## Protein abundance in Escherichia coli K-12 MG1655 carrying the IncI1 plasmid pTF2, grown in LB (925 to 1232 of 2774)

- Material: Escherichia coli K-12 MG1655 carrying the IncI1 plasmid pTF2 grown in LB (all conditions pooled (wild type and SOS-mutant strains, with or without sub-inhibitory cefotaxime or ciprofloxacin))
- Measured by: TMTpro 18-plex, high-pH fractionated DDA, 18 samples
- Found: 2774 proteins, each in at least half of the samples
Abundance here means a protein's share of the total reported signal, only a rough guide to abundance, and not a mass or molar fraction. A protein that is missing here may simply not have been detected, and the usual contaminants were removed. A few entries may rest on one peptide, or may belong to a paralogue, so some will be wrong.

| gene | name | abundance (%) |
| --- | --- | --- |
| ldtE | L,D-transpeptidase LdtE | 0.026 |
| aroH | 3-deoxy-7-phosphoheptulonate synthase, Trp-sensitive | 0.026 |
| hybO | hydrogenase 2 small subunit | 0.026 |
| era | 30S ribosomal subunit maturation GTPase Era | 0.026 |
| ybaK | Cys-tRNA(Pro)/Cys-tRNA(Cys) deacylase YbaK | 0.026 |
| yfcD | putative Nudix hydrolase YfcD | 0.026 |
| ydjF | putative DNA-binding transcriptional regulator YdjF | 0.026 |
| miaA | tRNA dimethylallyltransferase | 0.026 |
| yebC | putative transcriptional regulator YebC | 0.026 |
| yeaH | DUF444 domain-containing protein YeaH | 0.025 |
| evgS | sensor histidine kinase EvgS | 0.025 |
| cbpM | chaperone modulator CbpM | 0.025 |
| cra | DNA-binding transcriptional dual regulator Cra | 0.025 |
| queE | putative 7-carboxy-7-deazaguanine synthase QueE | 0.025 |
| queF | 7-cyano-7-deazaguanine reductase | 0.025 |
| ycbX | 6-N-hydroxylaminopurine resistance protein | 0.025 |
| purD | phosphoribosylamine--glycine ligase | 0.025 |
| ldtA | L,D-transpeptidase LdtA | 0.025 |
| ydfZ | putative selenoprotein YdfZ | 0.025 |
| ybhC | outer membrane lipoprotein YbhC | 0.025 |
| osmF | glycine betaine ABC transporter periplasmic binding protein OsmF | 0.025 |
| def | peptide deformylase | 0.025 |
| yadG | putative ABC transporter ATP-binding protein YadG | 0.025 |
| ygeV | putative sigma(54)-dependent transcriptional regulator YgeV | 0.025 |
| lcl[2235] | HEAT repeat domain-containing protein | 0.025 |
| rep | ATP-dependent DNA helicase Rep | 0.025 |
| opgB | phosphoglycerol transferase I | 0.025 |
| cobB | protein-lysine deacetylase/desuccinylase/lipoamidase | 0.025 |
| yceF | m(7)GTP pyrophosphatase | 0.025 |
| rpsQ | 30S ribosomal subunit protein S17 | 0.025 |
| patA | putrescine aminotransferase | 0.025 |
| yihA | GTP-binding protein YihA | 0.025 |
| cirA | iron-catecholate outer membrane transporter CirA | 0.025 |
| ygiN | putative quinol monooxygenase YgiN | 0.025 |
| hemN | coproporphyrinogen III dehydrogenase | 0.025 |
| pdxK | pyridoxine/pyridoxal/pyridoxamine kinase | 0.025 |
| araA | L-arabinose isomerase | 0.025 |
| cspA | cold shock protein CspA | 0.025 |
| emrA | multidrug efflux pump membrane fusion protein EmrA | 0.025 |
| murQ | N-acetylmuramic acid 6-phosphate etherase | 0.025 |
| hslO | molecular chaperone Hsp33 | 0.024 |
| rsmE | 16S rRNA m(3)U1498 methyltransferase | 0.024 |
| grxC | reduced glutaredoxin 3 | 0.024 |
| fdhE | formate dehydrogenase formation protein | 0.024 |
| rlmB | 23S rRNA 2'-O-ribose G2251 methyltransferase | 0.024 |
| dnaA | chromosomal replication initiator protein DnaA | 0.024 |
| nfrA | exopolysaccharide secretion system outer membrane protein NfrA | 0.024 |
| dnaB | replicative DNA helicase | 0.024 |
| fadE | acyl-CoA dehydrogenase | 0.024 |
| yeeN | putative transcriptional regulator YeeN | 0.024 |
| ispF | 2-C-methyl-D-erythritol 2,4-cyclodiphosphate synthase | 0.024 |
| yrdA | hexapeptide repeat-containing protein YrdA | 0.024 |
| ndk | nucleoside diphosphate kinase | 0.024 |
| speG | spermidine N-acetyltransferase | 0.024 |
| nfuA | iron-sulfur cluster carrier protein NfuA | 0.024 |
| rbfA | 30S ribosome binding factor | 0.024 |
| narL | DNA-binding transcriptional dual regulator NarL | 0.024 |
| loiP | metalloprotease LoiP | 0.024 |
| bidA | dethiobiotin synthetase BidA | 0.024 |
| coaA | pantothenate kinase | 0.024 |
| metN | L-methionine/D-methionine ABC transporter ATP binding subunit | 0.024 |
| ravA | regulatory ATPase RavA | 0.024 |
| hemY | protein HemY | 0.024 |
| garL | alpha-dehydro-beta-deoxy-D-glucarate aldolase | 0.024 |
| ycaO | ribosomal protein S12 methylthiotransferase accessory factor YcaO | 0.024 |
| ubiK | ubiquinone biosynthesis accessory factor UbiK | 0.023 |
| dxr | 1-deoxy-D-xylulose 5-phosphate reductoisomerase | 0.023 |
| murB | UDP-N-acetylenolpyruvoylglucosamine reductase | 0.023 |
| cyoB | cytochrome bo3 subunit 1 | 0.023 |
| waaA | KDO transferase | 0.023 |
| rsmA | 16S rRNA m(6)2A1518,m(6)2A1519 dimethyltransferase | 0.023 |
| galT | galactose-1-phosphate uridylyltransferase | 0.023 |
| ftsN | cell division protein FtsN | 0.023 |
| mnmA | tRNA-specific 2-thiouridylase | 0.023 |
| yafJ | putative glutamine amidotransferase YafJ | 0.023 |
| rng |  | 0.023 |
| rsmC | 16S rRNA m(2)G1207 methyltransferase | 0.023 |
| hisG | ATP phosphoribosyltransferase | 0.023 |
| yicH | AsmA family protein YicH | 0.023 |
| lacZ | beta-galactosidase | 0.023 |
| mgsA | methylglyoxal synthase | 0.023 |
| mscM | miniconductance mechanosensitive channel MscM | 0.023 |
| wecE | dTDP-4-dehydro-6-deoxy-D-glucose transaminase | 0.023 |
| ppiA | peptidyl-prolyl cis-trans isomerase A | 0.023 |
| yecD | isochorismatase family protein YecD | 0.023 |
| gutQ | D-arabinose 5-phosphate isomerase GutQ | 0.023 |
| dinG | ATP-dependent DNA helicase DinG | 0.023 |
| adiA | arginine decarboxylase, degradative | 0.023 |
| dkgB | methylglyoxal reductase DkgB | 0.023 |
| blc | outer membrane lipoprotein Blc | 0.023 |
| lcl[1498] | molybdopterin-guanine dinucleotide biosynthesis protein MobC | 0.023 |
| ppiC | peptidyl-prolyl cis-trans isomerase C | 0.023 |
| rpoS | RNA polymerase sigma factor RpoS | 0.023 |
| nanE | putative N-acetylmannosamine-6-phosphate 2-epimerase | 0.023 |
| dctA | C4 dicarboxylate/orotate:H(+) symporter | 0.023 |
| yncE | PQQ-like domain-containing protein YncE | 0.023 |
| lpoB | outer membrane lipoprotein - activator of MrcB activity | 0.023 |
| yceB | putative lipid-binding lipoprotein YceB | 0.022 |
| ftsP | cell division protein FtsP | 0.022 |
| udk | uridine/cytidine kinase | 0.022 |
| fadJ | 3-hydroxyacyl-CoA dehydrogenase FadJ | 0.022 |
| pldA | outer membrane phospholipase A | 0.022 |
| asmA | putative assembly protein AsmA | 0.022 |
| ggt | glutathione hydrolase proenzyme | 0.022 |
| mreC | cell shape determining protein MreC | 0.022 |
| spy | ATP-independent periplasmic chaperone | 0.022 |
| yjiM | putative dehydratase subunit | 0.022 |
| nudC | RNA decapping hydrolase | 0.022 |
| mrr | Type IV methyl-directed restriction enzyme EcoKMrr | 0.022 |
| nuoE | NADH:quinone oxidoreductase subunit E | 0.022 |
| msrC | free methionine-(R)-sulfoxide reductase | 0.022 |
| evgA | DNA-binding transcriptional activator EvgA | 0.022 |
| umpH | UMP phosphatase | 0.022 |
| cueO | multicopper oxidase CueO | 0.022 |
| nlpD | murein hydrolase activator NlpD | 0.022 |
| ycgM | putative isomerase/hydrolase | 0.022 |
| ghrA | glyoxylate/hydroxypyruvate reductase A | 0.022 |
| rihA | pyrimidine-specific ribonucleoside hydrolase RihA | 0.022 |
| lapB | lipopolysaccharide assembly protein B | 0.022 |
| yheO | DNA-binding transcriptional regulator YheO | 0.022 |
| wecB | UDP-N-acetylglucosamine 2-epimerase | 0.022 |
| cydB | cytochrome bd-I subunit 2 | 0.022 |
| cysB | DNA-binding transcriptional dual regulator CysB | 0.022 |
| hlyE | hemolysin E | 0.022 |
| yecA | putative iron-binding protein YecA | 0.022 |
| truB | tRNA pseudouridine(55) synthase | 0.022 |
| murG | N-acetylglucosaminyl transferase | 0.022 |
| ydgJ | putative oxidoreductase YdgJ | 0.022 |
| dapE | succinyl-diaminopimelate desuccinylase | 0.022 |
| fic | putative adenosine monophosphate--protein transferase Fic | 0.022 |
| yjeI | DUF4156 domain-containing lipoprotein YjeI | 0.022 |
| argT | lysine/arginine/ornithine ABC transporter periplasmic binding protein | 0.022 |
| rfbC | dTDP-4-dehydrorhamnose 3,5-epimerase | 0.022 |
| ubiF | 3-demethoxyubiquinol 3-hydroxylase | 0.022 |
| srlE | sorbitol-specific PTS enzyme IIBC1 component | 0.022 |
| yjaG | DUF416 domain-containing protein YjaG | 0.022 |
| nadC | quinolinate phosphoribosyltransferase (decarboxylating) | 0.021 |
| rmuC | putative recombination limiting protein RmuC | 0.021 |
| yqgE | DUF179 domain-containing protein YqgE | 0.021 |
| frdD | fumarate reductase membrane protein FrdD | 0.021 |
| pdxH | pyridoxine/pyridoxamine 5'-phosphate oxidase | 0.021 |
| aroA | 3-phosphoshikimate 1-carboxyvinyltransferase | 0.021 |
| rlmE | 23S rRNA 2'-O-ribose U2552 methyltransferase | 0.021 |
| yciN | protein YciN | 0.021 |
| bamD | outer membrane protein assembly factor BamD | 0.021 |
| nanY | 2,7-anhydro-N-acetylneuraminate hydratase | 0.021 |
| yciK | putative oxidoreductase | 0.021 |
| purM | phosphoribosylformylglycinamide cyclo-ligase | 0.021 |
| rlmM | 23S rRNA 2'-O-ribose C2498 methyltransferase | 0.021 |
| otsB | trehalose-6-phosphate phosphatase | 0.021 |
| yciT | DNA-binding transcriptional dual regulator YciT | 0.021 |
| yigL | phosphosugar phosphatase YigL | 0.021 |
| accB | biotin carboxyl carrier protein | 0.021 |
| ispA | geranyl diphosphate/farnesyl diphosphate synthase | 0.021 |
| ycgL | PF05166 family protein YcgL | 0.021 |
| lapC | lipopolysaccharide signal transducer LapC | 0.021 |
| yifL | putative lipoprotein YifL | 0.021 |
| mlaF | intermembrane phospholipid transport system, ATP binding subunit MlaF | 0.021 |
| rpoN | RNA polymerase sigma factor RpoN | 0.021 |
| trmB | tRNA m(7)G46 methyltransferase | 0.021 |
| nrdR | NrdR transcriptional repressor | 0.021 |
| ftsI | peptidoglycan DD-transpeptidase FtsI | 0.021 |
| smpB | SsrA-binding protein | 0.021 |
| folP | dihydropteroate synthase | 0.021 |
| fadL | long-chain fatty acid outer membrane channel/bacteriophage T2 receptor | 0.021 |
| yhdP | phospholipid transport factor YhdP | 0.021 |
| rarA | replication-associated recombination protein A | 0.021 |
| cysM | cysteine synthase B | 0.021 |
| lptE | lipopolysaccharide assembly protein LptE | 0.021 |
| nfo | endonuclease IV | 0.021 |
| cmoA | carboxy-S-adenosyl-L-methionine synthase | 0.021 |
| fadB | multifunctional enoyl-CoA hydratase, 3-hydroxyacyl-CoA epimerase, Delta(3)-cis- Delta(2)-trans-enoyl-CoA isomerase, L-3-hydroxyacyl-CoA dehydrogenase | 0.021 |
| yjjU | putative patatin-like phospholipase YjjU | 0.02 |
| sdaB | L-serine deaminase II | 0.02 |
| lexA | DNA-binding transcriptional repressor LexA | 0.02 |
| hisB | imidazoleglycerol-phosphate dehydratase/histidinol-phosphatase | 0.02 |
| ypfJ | uncharacterized protein YpfJ | 0.02 |
| betB | betaine aldehyde dehydrogenase | 0.02 |
| gpp | guanosine-5'-triphosphate,3'-diphosphate phosphatase | 0.02 |
| argH | argininosuccinate lyase | 0.02 |
| nfsA | NADPH-dependent nitro/quinone reductase NfsA | 0.02 |
| ybdK | putative glutamate--cysteine ligase 2 | 0.02 |
| pxpC | 5-oxoprolinase component C | 0.02 |
| ttcA | tRNA cytosine(32) 2-sulfurtransferase TtcA | 0.02 |
| eptC | phosphoethanolamine transferase EptC | 0.02 |
| malF | maltose ABC transporter membrane subunit MalF | 0.02 |
| rseB | anti-sigma factor stabilizing protein RseB | 0.02 |
| lcl[2083] | type 4 pilus major pilin | 0.02 |
| dnaX | DNA polymerase III subunit tau | 0.02 |
| hslJ | lipoprotein implicated in Novobiocin resistance | 0.02 |
| htpX | protease HtpX | 0.02 |
| tolQ | Tol-Pal system protein TolQ | 0.02 |
| ybeD | DUF493 domain-containing protein YbeD | 0.02 |
| purU | formyltetrahydrofolate deformylase | 0.02 |
| sdhE | FAD assembly factor | 0.02 |
| rlmH | 23S rRNA m(3)psi1915 methyltransferase | 0.02 |
| sapD | putrescine ABC exporter ATP binding protein SapD | 0.02 |
| uvrC | UvrABC excision nuclease subunit C | 0.02 |
| aroD | 3-dehydroquinate dehydratase | 0.02 |
| yfcH | epimerase family protein YfcH | 0.02 |
| dgt | dGTP triphosphohydrolase | 0.02 |
| crl | RNA polymerase holoenzyme assembly factor Crl | 0.02 |
| ycgB | PF04293 family protein YcgB | 0.02 |
| mrdA | peptidoglycan DD-transpeptidase MrdA | 0.02 |
| truA | tRNA pseudouridine(38-40) synthase | 0.02 |
| yeaY | Slp family lipoprotein YeaY | 0.02 |
| hypD | Fe-(CN)2CO cofactor assembly scaffold protein HypD | 0.02 |
| rluD | 23S rRNA pseudouridine(1911/1915/1917) synthase | 0.02 |
| folA | dihydrofolate reductase | 0.02 |
| aroC | chorismate synthase | 0.02 |
| sodC | superoxide dismutase (Cu-Zn) | 0.02 |
| nagZ | beta-N-acetylglucosaminidase | 0.02 |
| rstA | DNA-binding transcriptional regulator RstA | 0.02 |
| rlmF | 23S rRNA m(6)A1618 methyltransferase | 0.019 |
| mscL | large conductance mechanosensitive channel | 0.019 |
| amiC | N-acetylmuramoyl-L-alanine amidase C | 0.019 |
| tdcC | threonine/serine:H(+) symporter | 0.019 |
| ycdX | zinc-binding phosphatase YcdX | 0.019 |
| nusB | transcription antitermination protein NusB | 0.019 |
| fiu | iron catecholate outer membrane transporter Fiu | 0.019 |
| yahJ | amidohydrolase family protein YahJ | 0.019 |
| yhbY | ribosome assembly factor YhbY | 0.019 |
| rlmN | 23S rRNA m(2)A2503 methyltransferase/tRNA m(2)A37 methyltransferase | 0.019 |
| prmA | ribosomal protein L11 methyltransferase | 0.019 |
| glgX | limit dextrin alpha-1,6-glucohydrolase | 0.019 |
| eutB | ethanolamine ammonia-lyase subunit alpha | 0.019 |
| argE | acetylornithine deacetylase | 0.019 |
| ribF | bifunctional riboflavin kinase/FMN adenylyltransferase | 0.019 |
| alsB | D-allose ABC transporter periplasmic binding protein | 0.019 |
| menC | o-succinylbenzoate synthase | 0.019 |
| yfeY | DUF1131 domain-containing lipoprotein YfeY | 0.019 |
| recC | exodeoxyribonuclease V subunit RecC | 0.019 |
| glnG | DNA-binding transcriptional dual regulator NtrC | 0.019 |
| grxD | glutaredoxin 4 | 0.019 |
| ydjA | putative oxidoreductase YdjA | 0.019 |
| yibN | putative sulfurtransferase YibN | 0.019 |
| pqiC | intermembrane transport lipoprotein PqiC | 0.019 |
| yfaY | IPR008135 CinA family protein YfaY | 0.019 |
| gltD | glutamate synthase subunit GltD | 0.019 |
| slyA | DNA-binding transcriptional dual regulator SlyA | 0.019 |
| argD | N-acetylornithine aminotransferase/N-succinyldiaminopimelate aminotransferase | 0.019 |
| dacB | peptidoglycan DD-endopeptidase DacB | 0.019 |
| ybhB | putative kinase inhibitor | 0.019 |
| hisH | imidazole glycerol phosphate synthase subunit HisH | 0.019 |
| rpoE | RNA polymerase sigma factor RpoE | 0.019 |
| glcE | glycolate dehydrogenase, putative FAD-binding subunit | 0.019 |
| yaaA | DNA binding and peroxide stress response protein YaaA | 0.019 |
| coaD | pantetheine-phosphate adenylyltransferase | 0.019 |
| yaeP | PF06786 family protein YaeP | 0.019 |
| tmk |  | 0.019 |
| pitA | metal phosphate:H(+) symporter PitA | 0.019 |
| malY | negative regulator of MalT activity/cystathionine beta-lyase | 0.019 |
| cca | fused CCA tRNA nucleotidyltransferase/phosphohydrolase | 0.019 |
| lcl[1526] | plasmid partitioning/stability family protein | 0.019 |
| sad | succinate semialdehyde dehydrogenase (NAD(P)(+)) Sad | 0.019 |
| dnaC | DNA replication protein DnaC | 0.019 |
| yahO | DUF1471 domain-containing protein YahO | 0.019 |
| thiL | thiamine monophosphate kinase | 0.019 |
| uxaA | D-altronate dehydratase | 0.018 |
| lpxM | Lipid A biosynthesis myristoyltransferase | 0.018 |
| sbcC | ATP-dependent structure-specific DNA nuclease - SbcC subunit | 0.018 |
| gmk | guanylate kinase | 0.018 |
| rlmD | 23S rRNA m(5)U1939 methyltransferase | 0.018 |
| dmsB | dimethyl sulfoxide reductase subunit B | 0.018 |
| zapD | cell division factor ZapD | 0.018 |
| smrB | putative endonuclease SmrB | 0.018 |
| trpC | fused indole-3-glycerol phosphate synthase/phosphoribosylanthranilate isomerase | 0.018 |
| ampC | beta-lactamase | 0.018 |
| ydhS | FAD/NAD(P) binding domain-containing protein YdhS | 0.018 |
| yjbR | PF04237 family protein YjbR | 0.018 |
| fpr | flavodoxin/ferredoxin-NADP(+) reductase | 0.018 |
| nlpI | lipoprotein NlpI | 0.018 |
| uidA | beta-glucuronidase | 0.018 |
| chbB | N,N'-diacetylchitobiose-specific PTS enzyme IIB component | 0.018 |
| sbcB | exodeoxyribonuclease I | 0.018 |
| alsR | DNA-binding transcriptional repressor AlsR | 0.018 |
| yeaO | DUF488 domain-containing protein YeaO | 0.018 |
| lysC | aspartate kinase III | 0.018 |
| plsC | 1-acylglycerol-3-phosphate O-acyltransferase PlsC | 0.018 |
| pspE | thiosulfate sulfurtransferase PspE | 0.018 |
| rsfS | ribosomal silencing factor RsfS | 0.018 |
| lptG | lipopolysaccharide transport system protein LptG | 0.018 |
| rimP | ribosome maturation factor RimP | 0.018 |
| rbbA | ribosome-associated ATPase | 0.018 |
| yjhU | putative DNA-binding transcriptional regulator YjhU | 0.018 |
| rseA | anti-sigma-E factor RseA | 0.018 |
| rhlE | ATP-dependent RNA helicase RhlE | 0.018 |
| yebK | DNA-binding transcriptional repressor YebK | 0.018 |
| gntR | DNA-binding transcriptional repressor GntR | 0.018 |
| hcr | NADH oxidoreductase | 0.018 |
| garK | glycerate 2-kinase 1 | 0.018 |
| ybiV | sugar phosphatase YbiV | 0.018 |
| ycjX | DUF463 domain-containing protein YcjX | 0.018 |
| fadH | 2,4-dienoyl-CoA reductase | 0.018 |
| yiaD | PF13488 family lipoprotein YiaD | 0.018 |
| argP | DNA-binding transcriptional dual regulator ArgP | 0.018 |
| ilvE | branched-chain-amino-acid aminotransferase | 0.018 |
| recD | exodeoxyribonuclease V subunit RecD | 0.018 |
| purT | phosphoribosylglycinamide formyltransferase 2 | 0.018 |
| mazG | nucleoside triphosphate pyrophosphohydrolase | 0.018 |
| cysG | siroheme synthase | 0.018 |
| argR | DNA-binding transcriptional dual regulator ArgR | 0.018 |
| traO | conjugal transfer protein TraO | 0.018 |
| lrp | DNA-binding transcriptional dual regulator Lrp | 0.017 |
| pth | peptidyl-tRNA hydrolase | 0.017 |
| radA | DNA recombination protein | 0.017 |
| hinT | purine nucleoside phosphoramidase | 0.017 |
| menF | isochorismate synthase MenF | 0.017 |